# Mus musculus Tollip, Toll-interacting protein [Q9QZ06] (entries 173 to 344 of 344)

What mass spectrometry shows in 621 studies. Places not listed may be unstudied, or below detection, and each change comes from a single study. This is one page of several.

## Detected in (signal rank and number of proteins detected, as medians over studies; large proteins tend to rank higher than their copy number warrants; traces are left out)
  tibialis anterior muscle — no. 1700 of 3000 (1 study)
  sublingual gland — no. 2000 of 3900 (1 study)
  preosteoclasts — no. 2400 of 5600 (1 study)
  mIMCD3 cells — no. 2400 of 5400 (1 study)
  prostate — no. 1800 of 3100 (2 studies, 1600 to 2000)
  muscle stem cells — no. 2500 of 5900 (2 studies, 2300 to 2600)
  thoracic aorta — no. 2900 of 7900 (1 study)
  colon — no. 2800 of 7500 (5 studies, 1500 to 3800)
  hepatocytes — no. 2600 of 6600 (3 studies, 2500 to 3600)
  morula — no. 2100 of 4300 (2 studies, 1600 to 2600)
  8-cell embryo — no. 2000 of 3900 (2 studies, 1500 to 2600)
  embryonic fibroblasts — no. 2500 of 5900 (22 studies, middle half 2300 to 2900)
  liver endothelial cells — no. 2100 of 4100 (1 study)
  primary hepatocytes — no. 2300 of 4900 (2 studies, 1900 to 2800)
  pluripotent stem cells — no. 2800 of 7000 (1 study)
  jejunum — no. 2400 of 5400 (3 studies, 1300 to 3000)
  Hoxb8 progenitor cells — no. 2300 of 4800 (1 study)
  diaphragm — no. 2600 of 6100 (1 study)
  MutuDC cells — no. 2700 of 6400 (1 study)
  cortical GFP-negative cells — no. 2100 of 3900 (2 studies, 1900 to 2400)
  tendon — no. 2000 of 3600 (1 study)
  RAW264.7 cells — no. 2500 of 5300 (3 studies, 610 to 3100)
  colon epithelial cells — no. 2800 of 6800 (3 studies, 1900 to 4300)
  kidney — no. 2700 of 5900 (16 studies, middle half 2400 to 3100)
  aorta — no. 2300 of 4200 (2 studies, 2100 to 2500)
  activated splenocytes — no. 2500 of 5000 (1 study)
  lens — no. 2000 of 3100 (2 studies, 1700 to 2200)
  ovary — no. 3000 of 6900 (2 studies, 2900 to 3000)
  Pfa1 cells — no. 2300 of 4100 (1 study)
  neural stem cells — no. 2200 of 3600 (4 studies, 960 to 4000)
  immortalized bone marrow-derived macrophages — no. 2300 of 3900 (4 studies, 1200 to 3000)
  Ba/F3 cells — no. 2700 of 5300 (2 studies, 2300 to 3000)
  granulosa cells — no. 2100 of 3200 (1 study)
  pancreatic cancer organoids — no. 2600 of 5100 (1 study)
  retinal progenitor cells — no. 2500 of 4700 (1 study)
  AML12 cells — no. 2300 of 4100 (3 studies, 2300 to 2400)
  embryo head — no. 3200 of 7400 (1 study)
  thymus — no. 3300 of 7900 (2 studies, 2800 to 3800)
  kidney medullary cells — no. 2400 of 4200 (1 study)
  AML cells — no. 2800 of 5600 (1 study)
  spinal cord neural stem cells — no. 2800 of 5400 (1 study)
  cecum — no. 2500 of 4200 (1 study)
  neocortex — no. 2700 of 5100 (1 study)
  LM3 cells — no. 2900 of 5800 (1 study)
  submandibular gland — no. 2400 of 3900 (1 study)
  lung adenocarcinoma cells — no. 2900 of 5500 (1 study)
  peritoneal mast cells — no. 2700 of 4700 (1 study)
  osteoclasts — no. 2300 of 3400 (1 study)
  pancreatic epithelial cells — no. 2900 of 5400 (1 study)
  somites — no. 3400 of 7500 (1 study)
  ileum — no. 3100 of 6100 (1 study)
  distal colon — no. 3000 of 6000 (1 study)
  primary myoblasts — no. 3000 of 6000 (1 study)
  ML-1 cells — no. 3300 of 7100 (1 study)
  lineage-negative bone marrow cells — no. 2500 of 4000 (1 study)
  Y1 cells — no. 2300 of 3400 (1 study)
  CD4+ T cells — no. 3400 of 7100 (3 studies, 3300 to 4500)
  activated B cells — no. 3600 of 7800 (2 studies, 3300 to 3800)
  B16-F10 cells — no. 3500 of 7400 (1 study)
  kidney glomerulus — no. 3800 of 8800 (1 study)
  proximal colon — no. 3100 of 5900 (1 study)
  spinal cord macrophages — no. 3700 of 8400 (1 study)
  blood myeloid cells — no. 3200 of 6000 (1 study)
  anterior presomitic mesoderm — no. 3600 of 7500 (1 study)
  cortical astrocytes — no. 3300 of 6500 (1 study)
  posterior presomitic mesoderm — no. 3600 of 7400 (1 study)
  skin fibroblasts — no. 3000 of 5400 (1 study)
  embryonic stem cells — no. 3000 of 5200 (21 studies, middle half 2900 to 3500)
  Paneth cells (Mus musculus with Salmonella enterica) — no. 2900 of 4600 (1 study)
  Paneth cells — no. 2900 of 4600 (1 study)
  glomerular endothelial cells — no. 2700 of 4000 (1 study)
  gastruloids — no. 3000 of 5000 (1 study)
  preMegE bone marrow progenitors — no. 2800 of 4200 (1 study)
  colon epithelium (Mus musculus with Citrobacter rodentium) — no. 3400 of 6300 (1 study)
  liver sinusoidal endothelial cells — no. 3500 of 6500 (1 study)
  preCFU-E bone marrow progenitors — no. 2900 of 4400 (1 study)
  blood progenitor cells — no. 4000 of 8300 (1 study)
  kidney tubules — no. 3600 of 6600 (1 study)
  T cells — no. 3700 of 6800 (2 studies, 3300 to 4000)
  γδT17 cells — no. 3600 of 6100 (1 study)
  cytotoxic T cells — no. 3700 of 6700 (4 studies, 3500 to 4300)
  B cells — no. 3800 of 6800 (2 studies, 3300 to 4400)
  hippocampal graft (Homo sapiens with Mus musculus) — no. 4100 of 7600 (1 study)
  marginal zone B cells — no. 3300 of 4900 (1 study)
  splenic marginal zone B cells — no. 3300 of 4900 (1 study)
  colon (Mus musculus with Citrobacter rodentium) — no. 3300 of 4700 (1 study)
  J774A.1 cells — no. 3700 of 5900 (1 study)
  peritoneal exudate cells — no. 3300 of 4700 (1 study)
  spinal cord stem cell cultures — no. 3400 of 4900 (1 study)
  N9 microglia — no. 3900 of 6300 (1 study)
  CD8+ T cells — no. 4000 of 6700 (7 studies, 2200 to 4700)
  lymph node T cells — no. 4100 of 7000 (1 study)
  NSC-34 cells — no. 3900 of 6300 (1 study)

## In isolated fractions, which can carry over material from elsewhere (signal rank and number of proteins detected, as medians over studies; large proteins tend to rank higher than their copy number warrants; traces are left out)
  B16-F1R2 cells, extracellular vesicles — no. 190 of 1500 (1 study)
  B16-F1 cells, extracellular vesicles — no. 200 of 1500 (1 study)
  B16-F10 cells, extracellular vesicles — no. 220 of 1400 (2 studies, 180 to 260)
  dental epithelium, nucleus — no. 280 of 2000 (1 study)
  cortical neuron neurites, neurites — no. 510 of 4500 (1 study)
  hippocampus, cytosol — no. 750 of 7800 (1 study)
  cerebral cortex, cytosol — no. 810 of 8200 (1 study)
  Engelbreth-Holm-Swarm sarcoma, extracellular matrix — no. 430 of 1600 (1 study)
  dermal microvascular endothelial cells, extracellular vesicles — no. 610 of 3300 (1 study)
  cortical neuron soma, soma — no. 820 of 5800 (1 study)
  bone marrow neutrophils, neutrophil extracellular traps — no. 790 of 4600 (1 study)
  fibroblasts, culture medium — no. 520 of 1900 (2 studies, 400 to 650)
  lung, nuclear extract — no. 1100 of 7400 (1 study)
  bone marrow, cytoplasm — no. 1100 of 7300 (1 study)
  liver, extracellular matrix — no. 700 of 2800 (1 study)
  brain, synaptoneurosomes — no. 880 of 4300 (1 study)
  brain and spinal cord, myelin — no. 920 of 4400 (1 study)
  frontal cortex, synaptosomes — no. 750 of 2800 (1 study)
  cerebral cortex, synaptosomes — no. 1100 of 6400 (2 studies, 970 to 1300)
  striatum, synaptosomes — no. 1300 of 7800 (1 study)
  brain microvessels, microvascular fragments — no. 1400 of 9100 (1 study)
  kidney, nuclear extract — no. 1200 of 7200 (1 study)
  gonadal white adipocytes, culture medium — no. 1300 of 6900 (1 study)
  bone marrow neutrophils, neutrophil extracellular traps (Mus musculus with SFTS virus) — no. 1000 of 4200 (1 study)
  hippocampus, synaptosomes — no. 1200 of 5000 (3 studies, 750 to 1300)
  inferior colliculus, synaptosome-enriched P2 fraction — no. 1200 of 4700 (1 study)
  cerebral cortex, synaptoneurosomes — no. 1600 of 8600 (1 study)
  liver, cytoplasm — no. 1600 of 6600 (1 study)
  liver, nuclear extract — no. 1600 of 6500 (1 study)
  C2C12 cells, cytoplasm — no. 1900 of 6900 (1 study)

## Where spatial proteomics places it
  cytosol — RAW264.7 cells
  cytoplasm — liver

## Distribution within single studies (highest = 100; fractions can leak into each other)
  podocytes 100, glomerular endothelial cells 37, mesangial cells 31
  brain 100, liver 47, kidney 37
  brain 100, heart 75, skeletal muscle 54, subcutaneous white adipose tissue 44, down to liver 17
  dorsal root ganglion 100, dorsal spinal cord 70, sciatic nerve 35, paw skin 31
  fractions of neural stem cells: cytosol 100, whole 75, nucleus 37
  fractions of 4T1 cells: small extracellular vesicles 100, motile vesicles 47, blebbisomes 27, large extracellular vesicles 24, down to 2800 g pellet 13

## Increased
  brain of C57BL/6J mice | 4 weeks vs 1 week of age | 2.2x (n=9)
  neutrophils differentiated from mouse Hoxb8 cells for 4 days vs mouse Hoxb8 cell-derived progenitors, before differentiation | day 4 neutrophils vs day 0 progenitors, control cells | 3.2x (n=3)
  inguinal white adipose tissue of adult male C57BL/6J mice | high-fat diet-induced obesity vs chow-fed control | 1.7x (n=5)
  mini-gut organoids grown in Matrigel from mouse Lgr5+ intestinal stem cells | differentiated (Wnt inhibition, IWP-2) vs crypt-like (Wnt stimulation, CHIR99021) | 1.6x (n=3)
  liver of mice | liver-specific Lonp1 knockout vs wild type | 1.7x (n=3)
  cultured primary mouse mast cells | IgE and IL-4 vs untreated | 1.5x (n=4)
  cultured primary mouse mast cells | IgE, IL-4 and IL-33 vs untreated | 1.5x (n=4)
  SILAC heavy-labelled mouse MIN6 insulinoma cells | lean-mouse adipocyte EVs (SEC) vs vehicle | 2x (n=4)
  SILAC heavy-labelled mouse MIN6 insulinoma cells | lean-mouse adipocyte EVs (ultracentrifugation) vs vehicle | 2x (n=4)
  SILAC heavy-labelled mouse MIN6 insulinoma cells | obese-mouse adipocyte EVs (ultracentrifugation) vs vehicle | 1.6x (n=4)

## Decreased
  mouse embryonic fibroblasts and early iPSC colonies during reprogramming with Yamanaka factors | CYLD-deficient vs wild-type, day 4 of reprogramming | 1.7x (n=3)
  mouse embryonic stem cells (E14TG2a) differentiated towards epiblast-like cells | 24 h of epiblast-like cell induction vs untreated | 1.5x (n=4)
  mouse E14Tg2a embryonic stem cells | serum/LIF steady state vs 2iL ground state | 1.6x (n=3)
  immortalized mouse macrophages with CRISPR MARCKS knockout | LPS (6 h) vs untreated, in MARCKS knockout cells | 1.6x (n=3)
  intestinal epithelial cells isolated from the colon of mice | wild-type Citrobacter rodentium infection vs uninfected | 1.6x (n=2)
  oocyte-like cells (mini-oocytes) induced in culture from mouse embryonic stem cells vs fully grown oocytes collected from ovaries of mice | 4F mini-oocytes (day 21) vs in vivo fully grown oocytes | 1.6x (n=3)
  mouse NIH-3T3 fibroblasts | valinomycin with oleic acid vs valinomycin alone | quantified only in Valinomycin (n=3)
  right ventricle of mice | Pkp2 conditional knockout vs control | 1.5x (n=5)
  synaptic membrane fraction from striatum of mice | glutamatergic neuron-specific Fbxo7 knockout vs wild type | 1.7x (n=3)

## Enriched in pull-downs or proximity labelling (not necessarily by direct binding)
  anti-HA pull-downs from homozygous VPS35 D620N knock-in mouse embryonic fibroblasts | LysoTag lysosome IP vs mock IP | 5.4x (n=6)
  streptavidin pull-downs from medial forebrain bundle of adult mice with APEX2 expressed in dopaminergic neurons | APEX2 labeling vs APEX2-negative control | quantified only in MFB APEX2 (n=4)
  anti-HA lysosome immunoprecipitates from mouse Neuro-2a neuroblastoma cells | TMEM192-3xHA anti-HA LysoIP vs untagged background, cells without human APOE | 34x (n=3)
  anti-HA lysosome immunoprecipitates from mouse Neuro-2a neuroblastoma cells | TMEM192-3xHA anti-HA LysoIP vs untagged background, cells expressing human APOE3 | 21x (n=3)
  anti-HA lysosome immunoprecipitates from mouse Neuro-2a neuroblastoma cells | TMEM192-3xHA anti-HA LysoIP vs untagged background, cells expressing human APOE4 | 29x (n=3)

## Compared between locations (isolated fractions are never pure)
  extracellular vesicles from mouse 4T1 breast cancer cells | MoVes vs small EVs | 1.9x lower (n=3)
  extracellular vesicles from mouse 4T1 breast cancer cells | MoVes vs large EVs | 1.7x higher (n=3)
  Mus musculus | brain capillary fraction vs whole brain lysate | 2.7x lower (n=4)
  Mus musculus | GFP-positive interneurons vs GFP-negative cells, both sham | 1.9x lower (n=6)
  Mus musculus | cTECs vs mTECs | 1.6x higher (n=3)
  Mus musculus | kidney vs brain | 2.7x lower (n=2)
  Mus musculus nuclear extract | kidney vs liver, ZT4 | 1.5x higher (n=3)
  Mus musculus nuclear extract | kidney vs liver, ZT7 | 1.6x higher (n=3)
  Mus musculus | liver vs brain | 2.2x lower (n=2)
  Mus musculus | lung vs kidney | quantified only in lung (n=3)
  Mus musculus nuclear extract | lung vs liver, ZT7 | 2.1x higher (n=3)
  mouse neural stem cells | nucleus vs whole cell input | 2x lower (n=4)
  mouse neural stem cells | nucleus vs cytosol | 2.7x lower (n=4)
  Mus musculus | sorted mast cells vs total peritoneal exudate cells | 1.8x higher (n=6)
  Mus musculus | pDC vs cDC1 | 2.2x higher (n=4)
  Mus musculus | pDC vs cDC2 | 3.5x higher (n=4)
  Mus musculus | podocytes vs endothelial cells | 2.6x higher (n=5)